Polar metabolites in pasture-finished versus grain-finished Black Angus beef, positive-mode early-eluting LC-MS

This comparison uses ribeye (longissimus dorsi) from Black Angus cattle finished on pasture under adaptive rotational grazing at three Southern US farms, set against cattle finished on a total mixed ration in one Midwest feedlot. Both groups were slaughtered in the same autumn. The pasture-finished animals were older at slaughter (about 25–27 months versus 18–22), so any difference reflects the whole production system and not diet alone.

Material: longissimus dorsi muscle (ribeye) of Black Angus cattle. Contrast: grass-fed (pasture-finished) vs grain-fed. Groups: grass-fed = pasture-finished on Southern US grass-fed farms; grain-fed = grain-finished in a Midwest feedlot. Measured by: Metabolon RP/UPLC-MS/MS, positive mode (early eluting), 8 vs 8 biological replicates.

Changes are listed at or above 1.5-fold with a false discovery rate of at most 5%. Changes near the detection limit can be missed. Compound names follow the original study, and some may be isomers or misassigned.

Of 236 compounds tested, 9 were higher and 15 lower in “grass-fed” than in “grain-fed”.

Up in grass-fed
  Benzoylcarnitine (tentative)	5x, 8/8 agree
  Methionine sulfone	4.1x, 8/8 agree
  Dimethyl sulfone	4x, 8/8 agree
  3-Methoxytyrosine	2.5x, 8/8 agree
  4-Hydroxyglutamic acid	2.4x, 8/8 agree
  Ophthalmic acid	2.3x, 8/8 agree
  Guanidoacetic acid	1.7x, 8/8 agree
  Kynurenine	1.6x, 8/8 agree
  C-Glycosyltryptophan	1.5x, 8/8 agree

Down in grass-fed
  Piperidine	5x, 8/8 agree
  Cysteine-glutathione disulfide	3.3x, 8/8 agree
  Leucylglycine	3.2x, 8/8 agree
  5-Aminovaleric acid	2.9x, 8/8 agree
  Cysteine	2.9x, 8/8 agree
  Phe-Gly	2.9x, 8/8 agree
  Histidine methyl ester	2.6x, 8/8 agree
  Homocysteine	2.6x, 8/8 agree
  Valylglycine	2.5x, 8/8 agree
  Methionine sulfoxide	1.9x, 8/8 agree
  Thiamine	1.8x, 8/8 agree
  Tryptophan	1.8x, 8/8 agree
  Alanylproline	1.8x, 8/8 agree
  Tyrosine	1.7x, 8/8 agree
  Methionine	1.6x, 8/8 agree

Homocysteine, cysteine, methionine and the mixed disulfide of cysteine and glutathione are lower in the pasture-finished beef, while methionine sulfone and dimethyl sulfone are higher; methionine sulfoxide is lower. Several small dipeptides such as leucylglycine and valylglycine are also lower. Region, farm and age at slaughter differ between the groups along with the finishing diet.